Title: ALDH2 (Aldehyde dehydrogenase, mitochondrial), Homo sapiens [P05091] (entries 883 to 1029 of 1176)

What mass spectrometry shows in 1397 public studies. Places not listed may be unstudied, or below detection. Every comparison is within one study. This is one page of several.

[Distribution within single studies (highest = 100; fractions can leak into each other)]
  cortical neurons 100, induced pluripotent stem cells 36, neural progenitor cells 31
  hepatocytes 100, Kupffer cells 16, hepatic stellate cells 1, liver sinusoidal endothelial cells 1
  embryoid bodies 100, induced pluripotent stem cells 61, foreskin fibroblasts 57
  embryoid bodies 100, embryonic stem cells 61, foreskin fibroblasts 47
  Caki-2 cells 100, ECRF24 cells 49, ACHN cells 15, Caki-1 cells 3
  MDA-MB-415 cells 100, T47D cells 23, HCC1937 cells 13, BT-20 cells 2, down to MCF7 cells 1
  epidermis 100, subcutis 39, dermis 19, stratum corneum 12
  MM1 cells 100, THP-1 cells 30, NB4 cells 12, SET-2 cells 7, down to PL-21 cells 1
  SK-MEL-1 cells 100, SH-4 cells 64, A375 cells 36, RPMI-7951 cells 13, down to SK-MEL-3 cells 8
  Kasumi-10 cells 100, NALM-16 cells 53, CCRF-SB cells 49, HAL-01 cells 29, down to SEM cells 3
  KYSE-270 cells 100, TT cells 64, SU.86.86 cells 52, COR-L24 cells 35
  foreskin fibroblasts 100, 2102Ep cells 61, embryonic stem cells 49
  lung alveoli 100, mature scar 35, fibroblastic foci 28
  Caco-2 cells membranes 100, SK-BR-3 cells membranes 57
  NUGC cells 100, MKN cells 23, HFE cells 9
  fractions of trophectoderm stem cells: nanovesicles 100, whole 57, extracellular vesicles 13
  HEK293T cells 100, CAL-33 cells 81, SK-N-AS cells 52, Jurkat cells 18
  adipocytes 100, white adipose tissue 54, stromal vascular fraction 24
  HEK293T cells 100, U2OS cells 92, HCT116 cells 50, RPE1 cells 19
  PLC/PRF/5 cells 100, HuH-1 cells 91, Huh7 cells 60, HepG2 cells 56, down to PH5CH hepatocytes 4
  K562 cells 100, NCI-H1975 cells 41, SK-MEL-147 cells 23, LPS141 cells 15
  AsPC-1 cells 100, PANC-1 cells 7, SW1990 cells 5, Panc 10.05 cells 1, down to MIA PaCa-2 cells 1
  HepG2 cells 100, LNCaP cells 49, RKO cells 42, A549 cells 41, down to MCF7 cells 1
  PLC/PRF/5 cells 100, HuH-1 cells 91, Huh7 cells 60, HepG2 cells 56, down to PH5CM-LTb1 cells 3
  NBL-S cells 100, SH-SY5Y cells 85, NLF cells 43
  astrocytes 100, GIN8 cells 64, GIN28 cells 46, GIN31 cells 24
  astrocytes membranes 100, GIN8 cells membranes 52, GIN28 cells membranes 41, GIN31 cells membranes 16
  OVSAHO cells 100, KURAMOCHI cells 82, A2780 cells 40, IGROV1 cells 36, down to JHOC-5 cells 2
  gastric tumor tissue 100, gastric tumor stroma 36, gastric tumor tissue immune cells 21
  fractions of neural stem cells: cytosol 100, whole 84, nucleus 24
  NOMO-1 cells 100, K562 cells 53, MOLM-16 cells 21
  MDA-MB-231 cells 100, BT-549 cells 29, MCF10A cells 3
  fractions of HEK293T cells: whole 100, REEP5-positive ER membrane vesicles 61, microsomes 36
  fractions of HEK293T cells: whole 100, SEC61b-positive ER membrane vesicles 50, microsomes 21
  fractions of MDA-MB-231 cells: large extracellular vesicles 100, motile vesicles 84, blebbisomes 24, small extracellular vesicles 2

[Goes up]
  gefitinib (48 h) vs untreated, both with control siRNA [human A431 epidermoid carcinoma cells]: 1.4× (n=3)
  actinomycin D + nutlin-3a vs untreated [human A549 lung carcinoma cells (lysate)]: 1.7× (n=3)
  RTCB knockout vs non-targeting control, both pre-treated with interferon alpha [human A549 lung adenocarcinoma cells pre-treated with interferon alpha]: 1.8× (n=4)
  doxycycline-induced EWSR1-FLI1 knockdown vs untreated [human A673 Ewing sarcoma cells with doxycycline-inducible EWSR1-FLI1 shRNA]: 1.7× (n=3)
  EBV infection (14 days) vs uninfected [primary B cells isolated from human peripheral blood and cultured]: 1.9× (n=3)
  EBV infection (28 days) vs uninfected [primary B cells isolated from human peripheral blood and cultured]: 2.3× (n=3)
  adipogenic differentiation (14 days) vs undifferentiated [human bone marrow-derived mesenchymal stromal cells expanded in culture]: 3.5× (n=5)
  100 µM paraquat (24 h) vs untreated [primary human brain microvascular endothelial cells expanded in culture]: 1.6× (n=3)
  day 25 vs day 0 of differentiation [human cerebral organoids derived from stem cells]: 1.3× (n=4)
  day 70 vs day 0 of differentiation [human cerebral organoids derived from stem cells]: 1.3× (n=4)
  day 120 vs day 0 of differentiation [human cerebral organoids derived from stem cells]: 1.4× (n=4)
  48 h after BCR stimulation vs before stimulation [primary chronic lymphocytic leukemia B cells from peripheral blood of patients, cultured ex vivo]: 2.4× (n=6)
  96 h after BCR stimulation vs before stimulation [primary chronic lymphocytic leukemia B cells from peripheral blood of patients, cultured ex vivo]: 2.4× (n=6)
  neurons vs neural progenitor cells [cortical neurons differentiated from human induced pluripotent stem cells vs neural progenitor cells differentiated from human induced pluripotent stem cells]: 3.2× (n=6)
  cortical organoids (IDMA medium) vs undifferentiated iPSCs [10-week cortical organoids differentiated from human induced pluripotent stem cells vs human induced pluripotent stem cells (UCLiOO017-A-1 line)]: 4.5× (n=3)
  cortical organoids (BrainPhys medium) vs undifferentiated iPSCs [10-week cortical organoids differentiated from human induced pluripotent stem cells vs human induced pluripotent stem cells (UCLiOO017-A-1 line)]: 11× (n=3)
  covalent PIN1 inhibitor CL41 vs DMSO [cultured human cells]: 1.4× (n=2)
  conversion into adipocyte-like cells vs non-converted fibroblasts [normal human dermal fibroblasts cultured in vitro]: 2.5× (n=6)
  14 days of differentiation (PBS) vs undifferentiated [human neural stem cells differentiated in culture for 14 days vs human neural stem cells in culture]: 1.6× (n=3)
  30 days of differentiation vs undifferentiated stem cells [human neocortex-derived neuroepithelial stem cell cultures]: 1.6× (n=3)
  60 days of differentiation vs undifferentiated stem cells [human neocortex-derived neuroepithelial stem cell cultures]: 2.6× (n=3)
  90 days of differentiation vs undifferentiated stem cells [human neocortex-derived neuroepithelial stem cell cultures]: 3.1× (n=3)
  120 days of differentiation vs undifferentiated stem cells [human neocortex-derived neuroepithelial stem cell cultures]: 2.8× (n=2)
  rosiglitazone vs solvent control [adipocytes differentiated in culture from stromal vascular fraction cells of human subcutaneous adipose tissue]: 3.6× (n=7)
  embryoid bodies vs iPSCs [embryoid bodies differentiated from human hi12 iPSCs vs human hi12 induced pluripotent stem cells]: 1.6× (n=3)
  embryoid body differentiation vs undifferentiated stem cells [embryoid bodies differentiated from human H9 embryonic stem cells vs human H9 embryonic stem cells]: 1.6× (n=3)
  UVA irradiation (7 days) vs unirradiated [primary normal human epidermal keratinocytes (NHEK) expanded in culture]: 1.8× (n=3)
  Barrett's esophagus vs normal esophagus [esophageal biopsies from humans]: 14× (n=5)
  doxycycline-induced EWSR1-FLI1 knockdown vs untreated [human EW-1 Ewing sarcoma cells with doxycycline-inducible EWSR1-FLI1 shRNA]: 1.9× (n=3)
  neoplastic parenchyma vs histologically healthy acinar parenchyma [microdissected parenchymal regions of pancreas from pancreatic ductal adenocarcinoma patients]: 2.1× (n=9)
  HSV-1 infection 36 h vs 0 h [human gingival fibroblasts cultured in vitro]: 2× (n=3)
  HSV-1 infection 48 h vs 0 h [human gingival fibroblasts cultured in vitro]: 2× (n=3)
  HSV-1 infection 72 h vs 0 h [human gingival fibroblasts cultured in vitro]: 2.3× (n=3)
  MRPS27 knockout vs wild type [human HEK293 cells]: 1.5× (n=4)
  ATP5MG-tFT expression vs no fusion protein [human HEK293 Flp-In T-REx cells]: 1.5× (n=4)
  MVO26630 (AEP inhibitor, 24 h) vs untreated [human HEK293 cells]: 1.7× (n=3)
  COX6B1 knockout vs wild type [human HEK293 cells]: 2× (n=3)
  ATP5F1B knockout vs wild type [human HEK293 cells]: 1.7× (n=3)
  5 µM tebufenpyrad (24 h) vs DMSO solvent control [culture medium of differentiated human HepaRG cells]: 2.9× (n=3)
  10 µM tebufenpyrad (24 h) vs DMSO solvent control [culture medium of differentiated human HepaRG cells]: 3.7× (n=3)
  day 12 of hepatogenic differentiation vs day 0 undifferentiated [human induced pluripotent stem cells undergoing hepatogenic differentiation]: 9.9× (n=4)
  day 12 of HC3X differentiation vs day 0 undifferentiated [human induced pluripotent stem cells undergoing hepatogenic differentiation]: 11× (n=4)
  day 20 of HC3X differentiation vs day 0 undifferentiated [human induced pluripotent stem cells undergoing hepatogenic differentiation]: 9.8× (n=4)
  miR-940 overexpression vs control pre-miR transfection [human HT-1080 fibrosarcoma cells]: 1.7× (n=4)
  RSL3 vs vehicle (DMSO) [human HT-1080 fibrosarcoma cells]: 1.3× (n=3)
  PHD2 and GSTP1 double knockout vs control [human HT29 colorectal cancer cells]: 2.6× (n=3)
  replicative senescent vs proliferative [NP-40-insoluble fraction of human IMR90 lung fibroblasts]: 2.7× (n=4)
  replicative senescent vs proliferative, both ATP-supplemented [NP-40-insoluble fraction of human IMR90 lung fibroblasts]: 2.1× (n=4)
  replicative senescent vs proliferative [NP-40-soluble fraction of human IMR90 lung fibroblasts]: 1.8× (n=4)
  replicative senescent vs proliferative, both ATP-supplemented [NP-40-soluble fraction of human IMR90 lung fibroblasts]: 2.1× (n=4)
  replicative senescent vs proliferative [total lysate of human IMR90 lung fibroblasts]: 1.9× (n=4)
  Inflachromene (5 days) vs untreated [proliferative early-passage human IMR90 lung fibroblasts]: 1.6× (n=3)
  serum starvation (0.01% FBS, 1 day) vs complete medium [proliferative early-passage human IMR90 lung fibroblasts]: 2.8× (n=3)
  replicative senescence vs proliferative cells [human IMR90 lung fibroblasts]: 1.6× (n=4)
  replicative senescence vs proliferative [human IMR90 lung fibroblasts]: 1.7× (n=4)
  replicative senescence vs proliferative, both treated with 8 uM Bortezomib for 4 h [human IMR90 lung fibroblasts]: 1.6× (n=4)
  induced hepatocytes vs iPSCs, both control [induced hepatocytes differentiated from human iPSCs in culture vs human induced pluripotent stem cells]: 13× (n=5)
  Ngn2-induced neurons (18 days) vs hiPSCs [human hiPSC-derived Ngn2-induced neurons vs human hiPSCs]: 3.3× (n=2)
  day 2 vs day 0 of neuronal differentiation [H9 human embryonic stem cells differentiating into induced neurons by NGN2 induction]: 1.4× (n=2)
  day 4 vs day 0 of neuronal differentiation [H9 human embryonic stem cells differentiating into induced neurons by NGN2 induction]: 1.6× (n=2)
  day 6 vs day 0 of neuronal differentiation [H9 human embryonic stem cells differentiating into induced neurons by NGN2 induction]: 1.6× (n=2)
  day 8 vs day 0 of neuronal differentiation [H9 human embryonic stem cells differentiating into induced neurons by NGN2 induction]: 2.5× (n=2); this study has 3 more such comparisons
  9 days of differentiation vs undifferentiated iPSCs [human iPSC-derived NGN2-induced glial-free excitatory neurons (igNeurons) differentiated from iPSCs]: 2.3× (n=3)
  day 40 neurons vs undifferentiated iPSCs [human iPSC-derived NGN2-induced glial-free excitatory neurons (igNeurons) differentiated from iPSCs]: 4.7× (n=3)
  day 7 of neuronal induction vs undifferentiated iPSCs [human iPSC-derived cells carrying doxycycline-inducible NGN2, cultured feeder-free]: 3.2× (n=3)
  day 14 of neuronal induction vs undifferentiated iPSCs [human iPSC-derived cells carrying doxycycline-inducible NGN2, cultured feeder-free]: 4.5× (n=3)
  day 60 vs day 5 of maturation, wild type [human iPSC-derived cardiomyocytes]: 1.8× (n=3)
  iPSC-derived endothelial cells (day 21) vs undifferentiated iPSCs [human iPSC-derived endothelial cells vs human induced pluripotent stem cells]: 2.4× (n=3)
  IFNγ plus LPS (48 h) vs untreated [macrophages differentiated from human induced pluripotent stem cells]: 3.1× (n=3)
  IFNγ plus LPS vs IL-4 (48 h) [macrophages differentiated from human induced pluripotent stem cells]: 2.4× (n=3)
  day 3 of neuronal differentiation vs undifferentiated iPSCs [human KOLF2.1J iPSCs differentiated into neurons in culture]: 1.5× (n=5)
  day 7 of neuronal differentiation vs undifferentiated iPSCs [human KOLF2.1J iPSCs differentiated into neurons in culture]: 3.1× (n=5)
  day 10 of neuronal differentiation vs undifferentiated iPSCs [human KOLF2.1J iPSCs differentiated into neurons in culture]: 3.9× (n=5)
  day 14 of neuronal differentiation vs undifferentiated iPSCs [human KOLF2.1J iPSCs differentiated into neurons in culture]: 4.9× (n=5); this study has 2 more such comparisons
  day 5 vs day 0 of doxycycline-induced NGN3 differentiation [human NGN3-inducible iPSC-derived neurons (NGN3m line) differentiated in culture]: 2.3× (n=3)
  day 5 vs day 3 of doxycycline-induced NGN3 differentiation [human NGN3-inducible iPSC-derived neurons (NGN3m line) differentiated in culture]: 2.6× (n=3)
  day 7 of differentiation vs day 0 iPSCs [human Ff-I01 iPSCs differentiated into hepatocyte-like cells in 2D culture]: 1.8× (n=3)
  day 9 of differentiation vs day 0 iPSCs [human Ff-I01 iPSCs differentiated into hepatocyte-like cells in 2D culture]: 3.6× (n=3)
  day 11 of differentiation vs day 0 iPSCs [human Ff-I01 iPSCs differentiated into hepatocyte-like cells in 2D culture]: 7.1× (n=3)
  day 13 of differentiation vs day 0 iPSCs [human Ff-I01 iPSCs differentiated into hepatocyte-like cells in 2D culture]: 15× (n=3); this study has 2 more such comparisons
  basal-out suspension culture vs Matrigel culture, both in differentiation medium for 6 days [human jejunal enteroids derived from adult stem cells]: 1.7× (n=4)
  apical-out suspension culture vs Matrigel culture, both in differentiation medium for 6 days [human jejunal enteroids derived from adult stem cells]: 1.9× (n=4)
  erdafitinib-resistant vs parental [human JMSU1 bladder cancer cells]: 2.6× (n=3)
  chronic BRAF-inhibitor resistant vs parental, both DMSO-treated [human K029A melanoma cells]: 12× (n=3)
  PMA vs untreated, in SNORD127-inactivated cells [human K562 cells with SNORD127 gene inactivated]: 1.9× (n=3)
  PMA vs untreated, in SNORD98-inactivated cells [human K562 cells with SNORD98 gene inactivated]: 1.7× (n=4)
  PMA vs untreated, in SNORD91A-inactivated cells [human K562 cells with SNORD91A gene inactivated]: 2× (n=4)
  hepatocellular carcinoma vs intrahepatic cholangiocarcinoma on normal liver [fresh-frozen tumour tissue from patients with liver or bile duct cancers]: 3.9× (n=6)
  bicalutamide-resistant vs parental [human LNCaP prostate cancer cells grown as 3D organoids in matrix]: 2.3× (n=4)
  apalutamide-resistant vs parental [human LNCaP prostate cancer cells grown as 3D organoids in matrix]: 2.3× (n=4)
  compound T (48 h) vs DMSO [human LNCaP cells]: 1.9× (n=3)
  day 15 of differentiation vs day 0, wild type [human LUHMES cells differentiated towards neurons in culture]: 6× (n=3)
  CL1-5 cell line vs CL1-0 cell line [membrane proteins from human lung adenocarcinoma cell lines]: quantified only in CL1-5 (n=3)
  palbociclib (7 days) vs DMSO, in serum-containing medium [human MDA-MB-231 breast cancer cells]: 2.7× (n=2)
  palbociclib (7 days) vs DMSO, serum-free medium for the last 24 h [human MDA-MB-231 breast cancer cells]: 2.4× (n=3)
  palbociclib (7 days) vs DMSO [serum-free culture medium of human MDA-MB-231 breast cancer cells]: 1.5× (n=3)
  500 nM HSND80 (24 h) vs DMSO [human MDA-MB-231 breast cancer cells]: 1.9× (n=4)
  MDA-MB-231 triple-negative breast cancer cells vs non-tumorigenic MCF-10A cells [human MDA-MB-231 breast cancer cells vs human MCF-10A breast epithelial cells]: 16× (n=9)
  radioresistant vs parental (radiosensitive) [human MDA-MB-231 triple-negative breast cancer cells]: 1.5× (n=3)
  E14 (1 µM, 18 h) vs DMSO [human MM.1S multiple myeloma cells]: 1.5× (n=4)
  NPC1 knockout vs wild type [human MNT-1 melanoma cells]: 1.7× (n=3)
  M1 polarization (LPS + IFN-gamma) vs M2 polarization (IL-4 + IL-13) [in vitro polarized macrophages derived from blood monocytes of healthy donors]: 2× (n=3)
  CAF-induced MDSC vs immature dendritic cells [monocyte-derived myeloid cells from healthy human blood donors]: 1.7× (n=3)
  ALKAL2 with lorlatinib vs ALKAL2 alone, 24 h [human NB1 neuroblastoma cells]: 1.4× (n=2)
  day 21 neural stem cells vs day 0 iPSCs [3D neural stem cell spheroids derived from human SBAD2 iPSCs by neural induction vs human SBAD2 induced pluripotent stem cells]: 2.7× (n=5)
  DOT1L inhibitor plus EZH2 inhibitor vs DMSO [human OCI-Ly18 diffuse large B cell lymphoma cells]: 2.2× (n=4)
  DOT1L inhibitor vs DMSO [human OCI-Ly8 diffuse large B cell lymphoma cells]: 2.7× (n=4)
  EZH2 inhibitor vs DMSO [human OCI-Ly8 diffuse large B cell lymphoma cells]: 3.9× (n=4)
  DOT1L inhibitor plus EZH2 inhibitor vs DMSO [human OCI-Ly8 diffuse large B cell lymphoma cells]: 2× (n=4)
  RMC-7977 (168 h) vs DMSO [human PANC-1 pancreatic cancer cells]: 2.8× (n=3)
  5 uM brequinar (24 h) vs DMSO [human PaTu-8988T pancreatic cancer cells]: 1.5× (n=3)
  castration-resistant LNCaP-AI vs hormone-naive LNCaP tumours [orthotopic tumours from human LNCaP prostate cancer cells grown in the prostate of male nude mice]: 2.4× (n=3)